Title: Plasmodium falciparum PF3D7_1141200 ATP synthase-associated protein, putative [A0A144A102]

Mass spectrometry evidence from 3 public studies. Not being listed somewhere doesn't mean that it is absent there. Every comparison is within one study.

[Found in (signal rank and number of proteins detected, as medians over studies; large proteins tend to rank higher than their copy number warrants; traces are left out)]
• cultured cells: rank 830 of 4200 (1 study)
• gametocytes: rank 1700 of 3300 (2 studies, 1300 to 2100)
• stage V gametocytes: rank 1500 of 2300 (1 study)